Uncharacterized protein (HMGN1) in Sus scrofa

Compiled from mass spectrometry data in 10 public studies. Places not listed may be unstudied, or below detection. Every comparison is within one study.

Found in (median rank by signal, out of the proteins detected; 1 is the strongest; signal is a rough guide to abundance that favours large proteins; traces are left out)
• pancreatic ductal organoids [no. 280 of 8300 (1 study)]
• ileum [no. 570 of 3300 (1 study)]
• distal colon [no. 650 of 3200 (1 study)]
• pancreas [no. 1000 of 6900 (1 study)]
• endometrium [no. 1200 of 5100 (1 study)]
• duodenum [no. 1100 of 3500 (1 study)]
• liver [no. 1800 of 5600 (1 study)]
• proximal colon [no. 1500 of 3500 (1 study)]
• cecum [no. 1600 of 3500 (1 study)]
• kidney [no. 1800 of 3300 (1 study)]
• skeletal muscle [no. 1700 of 3000 (1 study)]
• anterior pituitary cells [no. 2800 of 6400 (1 study)]
• longissimus dorsi muscle [no. 2700 of 5100 (1 study)]

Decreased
• 360 days vs 60 days of age, in backfat of Ningxiang barrow pigs: 1.4-fold (n=3)
• 6 months vs 0 months old, large-body Lijiang pigs, in longissimus dorsi muscle of large-body Lijiang pigs: 7.2-fold (n=3)
• 6 months vs 0 months old, small-body Lijiang pigs, in longissimus dorsi muscle of small-body Lijiang pigs: 5.1-fold (n=3)